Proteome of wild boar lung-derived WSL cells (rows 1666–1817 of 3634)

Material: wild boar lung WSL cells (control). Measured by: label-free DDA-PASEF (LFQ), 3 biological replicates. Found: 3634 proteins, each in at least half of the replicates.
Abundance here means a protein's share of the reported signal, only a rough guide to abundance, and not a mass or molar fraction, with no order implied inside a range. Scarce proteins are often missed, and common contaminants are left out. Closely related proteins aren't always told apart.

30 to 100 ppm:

| id | protein |
| --- | --- |
| CTSL | Procathepsin L |
| ENSSSCP00000000183 | ENSSSCG00000000176 DEAD-box helicase 23 - VGNC Symbol VGNC:103230 |
| ENSSSCP00000001793 | ENSSSCG00000001654 protein phosphatase 2 regulatory subunit Bdelta - VGNC Symbol VGNC:98217 |
| ENSSSCP00000001914 | ENSSSCG00000001757 WD repeat domain 61 - VGNC Symbol VGNC:94932 |
| ENSSSCP00000002548 | ENSSSCG00000002349 acyl-CoA thioesterase 4 - HGNC:19748 |
| ENSSSCP00000002579 | ENSSSCG00000002379 acylphosphatase 1 - NCBI gene (formerly Entrezgene) 100155997 |
| ENSSSCP00000002850 | ENSSSCG00000002639 of 2 Hsap:novel protein (MC1R-TUBB3 readthrough) |
| ENSSSCP00000003025 | ENSSSCG00000002805 cilia and flagella associated protein 20 - VGNC Symbol VGNC:86597 |
| ENSSSCP00000004014 | ENSSSCG00000003707 NPC intracellular cholesterol transporter 1 - VGNC Symbol VGNC:98521 |
| ENSSSCP00000004876 | ENSSSCG00000004522 malic enzyme 2 - VGNC Symbol VGNC:90096 |
| ENSSSCP00000005748 | ENSSSCG00000005355 exosome component 3 - VGNC Symbol VGNC:87839 |
| ENSSSCP00000005817 | ENSSSCG00000005424 nipsnap homolog 3A - HGNC:23619 |
| ENSSSCP00000006036 | ENSSSCG00000022655 prostaglandin E synthase 2 - VGNC Symbol VGNC:91951 |
| ENSSSCP00000006182 | ENSSSCG00000005768 of 2 Hsap:immediate early response 3 interacting protein 1 - HGNC:18550 |
| ENSSSCP00000006638 | ENSSSCG00000037637 gamma-glutamyl hydrolase - HGNC:4248 |
| ENSSSCP00000007551 | ENSSSCG00000007088 of 1 Hsap:sorting nexin 5 - HGNC:14969 |
| ENSSSCP00000007811 | ENSSSCG00000007334 SRC proto-onco non-receptor tyrosine kinase - VGNC Symbol VGNC:95516 |
| ENSSSCP00000008270 | ENSSSCG00000007743 of 1 Hsap:coiled-coil-helix-coiled-coil-helix domain containing 2 - HGNC:21645 |
| ENSSSCP00000008441 | ENSSSCG00000007907 ubiquitin specific peptidase 7 - VGNC Symbol VGNC:94777 |
| ENSSSCP00000009540 | ENSSSCG00000008940 G-rich RNA sequence binding factor 1 - VGNC Symbol VGNC:88710 |
| ENSSSCP00000009670 | ENSSSCG00000009061 N-alpha-acetyltransferase 15 NatA auxiliary subunit - VGNC Symbol VGNC:96747 |
| ENSSSCP00000010537 | ENSSSCG00000009872 phospholipase B domain containing 2 - VGNC Symbol VGNC:91514 |
| ENSSSCP00000010768 | ENSSSCG00000010095 CRK like proto-onco adaptor protein - VGNC Symbol VGNC:86997 |
| ENSSSCP00000010801 | ENSSSCG00000010128 of 2 Hsap:septin 5 - HGNC:9164 |
| ENSSSCP00000011016 | ENSSSCG00000010330 peptidylprolyl isomerase F - VGNC Symbol VGNC:98213 |
| ENSSSCP00000011197 | ENSSSCG00000010508 transmembrane 9 superfamily member 3 - VGNC Symbol VGNC:94037 |
| ENSSSCP00000011267 | ENSSSCG00000010576 nucleolar and coiled-body phosphoprotein 1 - VGNC Symbol VGNC:90818 |
| ENSSSCP00000011387 | ENSSSCG00000010688 minichromosome maintenance complex binding protein - VGNC Symbol VGNC:90077 |
| ENSSSCP00000011963 | ENSSSCG00000011214 N-glycanase 1 - VGNC Symbol VGNC:90734 |
| ENSSSCP00000013633 | ENSSSCG00000012823 dyskerin pseudouridine synthase 1 - VGNC Symbol VGNC:87320 |
| ENSSSCP00000013699 | ENSSSCG00000012884 protein phosphatase 6 regulatory subunit 3 - VGNC Symbol VGNC:91762 |
| ENSSSCP00000014656 | ENSSSCG00000013784 DnaJ heat shock protein family (Hsp40) member B1 - VGNC Symbol VGNC:96614 |
| ENSSSCP00000014771 | ENSSSCG00000013891 coiled-coil domain containing 124 - VGNC Symbol VGNC:86251 |
| ENSSSCP00000014799 | ENSSSCG00000013919 homer scaffold protein 3 - VGNC Symbol VGNC:99759 |
| ENSSSCP00000015200 | ENSSSCG00000014289 ubiquinol-cytochrome c reductase complex III subunit VII - VGNC Symbol VGNC:94730 |
| ENSSSCP00000015364 | ENSSSCG00000014435 casein kinase 1 alpha 1 - VGNC Symbol VGNC:99630 |
| ENSSSCP00000016341 | ENSSSCG00000015414 family with sequence similarity 185 member A - VGNC Symbol VGNC:87939 |
| ENSSSCP00000016772 | ENSSSCG00000015826 pyridoxal phosphate binding protein - HGNC:9457 |
| ENSSSCP00000017053 | ENSSSCG00000016096 peptidylprolyl isomerase like 3 - VGNC Symbol VGNC:103073 |
| ENSSSCP00000018060 | ENSSSCG00000017047 clathrin interactor 1 - VGNC Symbol VGNC:86765 |
| ENSSSCP00000018131 | ENSSSCG00000017114 NADH:ubiquinone oxidoreductase subunit S6 - VGNC Symbol VGNC:90654 |
| ENSSSCP00000018214 | ENSSSCG00000017191 signal recognition particle 68 - VGNC Symbol VGNC:93460 |
| ENSSSCP00000018319 | ENSSSCG00000017289 DEAD-box helicase 42 - VGNC Symbol VGNC:87222 |
| ENSSSCP00000018469 | ENSSSCG00000017428 junction plakoglobin - VGNC Symbol VGNC:99008 |
| ENSSSCP00000018569 | ENSSSCG00000017521 secernin 2 - VGNC Symbol VGNC:92648 |
| ENSSSCP00000018836 | ENSSSCG00000017777 flotillin 2 - VGNC Symbol VGNC:88159 |
| ENSSSCP00000020832 | ENSSSCG00000028465 elaC ribonuclease Z 2 - VGNC Symbol VGNC:87636 |
| ENSSSCP00000022207 |  |
| ENSSSCP00000023218 | ENSSSCG00000027307 NADH:ubiquinone oxidoreductase subunit A11 - VGNC Symbol VGNC:100310 |
| ENSSSCP00000024326 | ENSSSCG00000028278 RNA polymerase II subunit A - VGNC Symbol VGNC:91646 |
| ENSSSCP00000024932 | ENSSSCG00000022874 DnaJ heat shock protein family (Hsp40) member A3 - VGNC Symbol VGNC:102562 |
| ENSSSCP00000024947 | ENSSSCG00000027323 nuclear cap binding protein subunit 2 - VGNC Symbol VGNC:90604 |
| ENSSSCP00000025632 | ENSSSCG00000003532 leucine zipper protein 1 - VGNC Symbol VGNC:89897 |
| ENSSSCP00000028209 | ENSSSCG00000009137 GAR1 ribonucleoprotein - VGNC Symbol VGNC:88348 |
| ENSSSCP00000028920 | ENSSSCG00000003178 interferon regulatory factor 3 - VGNC Symbol VGNC:89206 |
| ENSSSCP00000029382 | ENSSSCG00000007507 phosphoenolpyruvate carboxykinase 1 - VGNC Symbol VGNC:96469 |
| ENSSSCP00000030483 | ENSSSCG00000030888 Fas associated via death domain - VGNC Symbol VGNC:87874 |
| ENSSSCP00000031277 | ENSSSCG00000009077 polo like kinase 4 - HGNC:11397 |
| ENSSSCP00000031553 | ENSSSCG00000035134 mitochondrial ribosomal protein S7 - VGNC Symbol VGNC:90400 |
| ENSSSCP00000031648 | ENSSSCG00000033278 ATPase H+ transporting V1 subunit D - VGNC Symbol VGNC:85674 |
| ENSSSCP00000032003 | ENSSSCG00000033700 of 2 Hsap:translocase of inner mitochondrial membrane 23 homolog B - HGNC:23581 |
| ENSSSCP00000032062 | ENSSSCG00000006237 syndecan binding protein - VGNC Symbol VGNC:92657 |
| ENSSSCP00000032405 | ENSSSCG00000039012 glycolipid transfer protein - HGNC:24867 |
| ENSSSCP00000032445 | ENSSSCG00000013633 coactivator associated arginine methyltransferase 1 - VGNC Symbol VGNC:86191 |
| ENSSSCP00000032942 | ENSSSCG00000038508 spectrin beta non-erythrocytic 2 - VGNC Symbol VGNC:93437 |
| ENSSSCP00000033279 | ENSSSCG00000009047 SWI/SNF related matrix associated actin dependent regulator of chromatin subfamily a member 5 - VGNC Symbol VGNC:93228 |
| ENSSSCP00000033953 | ENSSSCG00000006703 protein kinase AMP-activated non-catalytic subunit beta 2 - VGNC Symbol VGNC:91799 |
| ENSSSCP00000034079 | ENSSSCG00000028225 dicer 1 ribonuclease III - VGNC Symbol VGNC:87302 |
| ENSSSCP00000034457 | ENSSSCG00000022282 3-hydroxybutyrate dehydrogenase 2 - VGNC Symbol VGNC:85793 |
| ENSSSCP00000034980 | ENSSSCG00000005084 protein phosphatase Mg2+/Mn2+ dependent 1A - VGNC Symbol VGNC:91703 |
| ENSSSCP00000035074 | ENSSSCG00000029539 RAB23 member RAS onco family - VGNC Symbol VGNC:98245 |
| ENSSSCP00000035334 | ENSSSCG00000031698 GDP-L-fucose synthase - VGNC Symbol VGNC:94530 |
| ENSSSCP00000035780 | ENSSSCG00000035264 ubiquilin 2 - VGNC Symbol VGNC:94665 |
| ENSSSCP00000036333 | ENSSSCG00000032831 BRI3 binding protein - VGNC Symbol VGNC:85879 |
| ENSSSCP00000036910 | ENSSSCG00000037583 G protein subunit beta 4 - VGNC Symbol VGNC:88533 |
| ENSSSCP00000038299 | ENSSSCG00000032166 ATP synthase peripheral stalk subunit d - NCBI gene (formerly Entrezgene) 100512624 |
| ENSSSCP00000038492 | ENSSSCG00000001554 SRSF protein kinase 1 - VGNC Symbol VGNC:93462 |
| ENSSSCP00000038560 | ENSSSCG00000037793 nitrilase 1 - VGNC Symbol VGNC:90753 |
| ENSSSCP00000039388 | ENSSSCG00000032946 descr. not available |
| ENSSSCP00000040562 | ENSSSCG00000027444 staufen double-stranded RNA binding protein 1 - VGNC Symbol VGNC:95525 |
| ENSSSCP00000040838 | ENSSSCG00000034782 vacuolar protein sorting 25 homolog - VGNC Symbol VGNC:94843 |
| ENSSSCP00000040976 | ENSSSCG00000033689 G protein pathway suppressor 1 - VGNC Symbol VGNC:88647 |
| ENSSSCP00000041035 | ENSSSCG00000034905 mevalonate diphosphate decarboxylase - VGNC Symbol VGNC:90489 |
| ENSSSCP00000041487 | ENSSSCG00000016441 of 2 Hsap:ATP binding cassette subfamily F member 2 - HGNC:71 |
| ENSSSCP00000041793 | ENSSSCG00000011917 N-alpha-acetyltransferase 50 NatE catalytic subunit - NCBI gene (formerly Entrezgene) 100513438 |
| ENSSSCP00000043187 | ENSSSCG00000008147 four and a half LIM domains 2 - VGNC Symbol VGNC:88128 |
| ENSSSCP00000043373 | ENSSSCG00000032188 methyltransferase like 26 - VGNC Symbol VGNC:90163 |
| ENSSSCP00000043431 | ENSSSCG00000038940 glucosamine-6-phosphate deaminase 1 - VGNC Symbol VGNC:88544 |
| ENSSSCP00000044073 | ENSSSCG00000004205 Rho GTPase activating protein 18 - VGNC Symbol VGNC:85460 |
| ENSSSCP00000044562 | ENSSSCG00000017259 protein kinase cAMP-dependent type I regulatory subunit alpha - VGNC Symbol VGNC:91802 |
| ENSSSCP00000044921 | ENSSSCG00000031302 C-terminal binding protein 1 - VGNC Symbol VGNC:87053 |
| ENSSSCP00000046045 | ENSSSCG00000036964 family with sequence similarity 83 member H - VGNC Symbol VGNC:87993 |
| ENSSSCP00000046124 | ENSSSCG00000006562 GATA zinc finger domain containing 2B - VGNC Symbol VGNC:88369 |
| ENSSSCP00000046854 | ENSSSCG00000032397 lamin B receptor - VGNC Symbol VGNC:98068 |
| ENSSSCP00000047992 | ENSSSCG00000021845 ataxin 2 like - VGNC Symbol VGNC:85691 |
| ENSSSCP00000048370 | ENSSSCG00000014304 SEC24 homolog A COPII coat complex component - VGNC Symbol VGNC:92676 |
| ENSSSCP00000048595 | ENSSSCG00000016616 FAM3 metabolism regulating signaling molecule C - VGNC Symbol VGNC:87969 |
| ENSSSCP00000048730 | ENSSSCG00000037777 emerin - VGNC Symbol VGNC:87675 |
| ENSSSCP00000049674 | ENSSSCG00000006250 LYN proto-onco Src family tyrosine kinase - VGNC Symbol VGNC:89910 |
| ENSSSCP00000050506 | ENSSSCG00000024088 talin 2 - VGNC Symbol VGNC:103190 |
| ENSSSCP00000052694 | ENSSSCG00000038534 TSR1 ribosome maturation factor - VGNC Symbol VGNC:94521 |
| ENSSSCP00000053603 | ENSSSCG00000035119 myotubularin related protein 6 - HGNC:7453 |
| ENSSSCP00000053890 | ENSSSCG00000006301 TOR signaling pathway regulator - VGNC Symbol VGNC:94002 |
| ENSSSCP00000054324 | ENSSSCG00000010070 SWI/SNF related matrix associated actin dependent regulator of chromatin subfamily b member 1 - VGNC Symbol VGNC:93230 |
| ENSSSCP00000054611 | ENSSSCG00000035949 FTO alpha-ketoglutarate dependent dioxygenase - VGNC Symbol VGNC:88259 |
| ENSSSCP00000054678 | ENSSSCG00000004123 utrophin - VGNC Symbol VGNC:103200 |
| ENSSSCP00000055204 | ENSSSCG00000009290 mitochondrial intermediate peptidase - VGNC Symbol VGNC:90236 |
| ENSSSCP00000055415 | ENSSSCG00000018049 solute carrier family 5 member 10 - NCBI gene (formerly Entrezgene) 497235 |
| ENSSSCP00000056324 | ENSSSCG00000003106 adaptor related protein complex 2 subunit sigma 1 - VGNC Symbol VGNC:96909 |
| ENSSSCP00000056369 | ENSSSCG00000024912 WD repeat domain 5 - VGNC Symbol VGNC:98412 |
| ENSSSCP00000057207 | ENSSSCG00000014831 proteasomal ATPase associated factor 1 - HGNC:25687 |
| ENSSSCP00000057251 | ENSSSCG00000040265 ubiquitin family domain containing 1 - VGNC Symbol VGNC:94658 |
| ENSSSCP00000058062 | ENSSSCG00000001837 FA complementation group I - VGNC Symbol VGNC:88006 |
| ENSSSCP00000058947 | ENSSSCG00000028663 RNA binding motif protein 25 - NCBI gene (formerly Entrezgene) 100511390 |
| ENSSSCP00000059178 | ENSSSCG00000011684 U2 snRNP associated SURP domain containing - VGNC Symbol VGNC:94624 |
| ENSSSCP00000059181 | ENSSSCG00000017054 cytoplasmic FMR1 interacting protein 2 - VGNC Symbol VGNC:87127 |
| ENSSSCP00000059228 | ENSSSCG00000028504 replication factor C subunit 2 - VGNC Symbol VGNC:92232 |
| ENSSSCP00000059499 | ENSSSCG00000036817 protein phosphatase 4 catalytic subunit - VGNC Symbol VGNC:91755 |
| ENSSSCP00000060895 | ENSSSCG00000037767 Ts translation elongation factor mitochondrial - VGNC Symbol VGNC:94486 |
| ENSSSCP00000060977 | ENSSSCG00000020657 basal cell adhesion molecule - VGNC Symbol VGNC:96620 |
| ENSSSCP00000061480 | ENSSSCG00000028475 karyopherin subunit alpha 1 - VGNC Symbol VGNC:89560 |
| ENSSSCP00000061607 | ENSSSCG00000036673 palmitoyl-protein thioesterase 1 - VGNC Symbol VGNC:91764 |
| ENSSSCP00000062665 | ENSSSCG00000004456 phosphoglucomutase 3 - VGNC Symbol VGNC:103150 |
| ENSSSCP00000064440 | ENSSSCG00000021236 of 1 Hsap:phosphomannomutase 2 - HGNC:9115 |
| ENSSSCP00000064656 | ENSSSCG00000009186 methionyl aminopeptidase 1 - VGNC Symbol VGNC:90151 |
| ENSSSCP00000065265 | ENSSSCG00000009176 late endosomal/lysosomal adaptor MAPK and MTOR activator 3 - VGNC Symbol VGNC:89631 |
| ENSSSCP00000065297 | ENSSSCG00000023522 transglutaminase 2 - VGNC Symbol VGNC:95542 |
| ENSSSCP00000065458 | ENSSSCG00000041063 descr. not available |
| ENSSSCP00000065816 | ENSSSCG00000034733 cytidine monophosphate N-acetylneuraminic acid synthetase - VGNC Symbol VGNC:86797 |
| ENSSSCP00000065913 | ENSSSCG00000011506 ubiquitin like modifier activating enzyme 3 - HGNC:12470 |
| ENSSSCP00000066981 | ENSSSCG00000000037 ADP ribosylation factor GTPase activating protein 3 - VGNC Symbol VGNC:85450 |
| ENSSSCP00000067199 | ENSSSCG00000016695 3-hydroxyisobutyrate dehydrogenase - VGNC Symbol VGNC:88877 |
| ENSSSCP00000067609 | ENSSSCG00000000693 non-SMC condensin I complex subunit D2 - VGNC Symbol VGNC:90597 |
| ENSSSCP00000067965 | ENSSSCG00000002655 microtubule associated protein 1 light chain 3 beta - NCBI gene (formerly Entrezgene) 100462754 |
| ENSSSCP00000069044 | ENSSSCG00000031913 NADH:ubiquinone oxidoreductase subunit B4 - VGNC Symbol VGNC:90647 |
| ENSSSCP00000069142 | ENSSSCG00000036669 descr. not available |
| ENSSSCP00000069167 |  |
| ENSSSCP00000069239 | ENSSSCG00000035488 WD repeat domain 44 - VGNC Symbol VGNC:94921 |
| ENSSSCP00000069373 | ENSSSCG00000026044 farnesyl-diphosphate farnesyltransferase 1 - VGNC Symbol VGNC:88076 |
| ENSSSCP00000069456 | ENSSSCG00000013629 SWI/SNF related matrix associated actin dependent regulator of chromatin subfamily a member 4 - VGNC Symbol VGNC:93227 |
| ENSSSCP00000069528 | ENSSSCG00000010823 isoleucyl-tRNA synthetase 2 mitochondrial - VGNC Symbol VGNC:96226 |
| ENSSSCP00000069535 | ENSSSCG00000006126 2 4-dienoyl-CoA reductase 1 - VGNC Symbol VGNC:97961 |
| ENSSSCP00000071448 | ENSSSCG00000031659 selenophosphate synthetase 1 - HGNC:19685 |
| ENSSSCP00000072654 | ENSSSCG00000042703 of 1 Hsap:sorting nexin 1 - HGNC:11172 |
| ENSSSCP00000072789 | ENSSSCG00000017207 nucleoporin 85 - VGNC Symbol VGNC:90985 |
| ENSSSCP00000072823 | ENSSSCG00000022222 metaxin 2 - VGNC Symbol VGNC:96427 |
| ENSSSCP00000072868 | ENSSSCG00000010627 programmed cell death 4 - VGNC Symbol VGNC:91244 |
| ENSSSCP00000073029 | ENSSSCG00000035863 perilipin 2 - VGNC Symbol VGNC:91558 |
| ENSSSCP00000073543 | ENSSSCG00000002670 ubiquitin specific peptidase 10 - VGNC Symbol VGNC:94743 |
| ENSSSCP00000074079 | ENSSSCG00000023391 lon peptidase 2 peroxisomal - VGNC Symbol VGNC:89776 |
| HADH | Hydroxyacyl-coenzyme A dehydrogenase, mitochondrial |
| SAR1B | Small COPII coat GTPase SAR1B |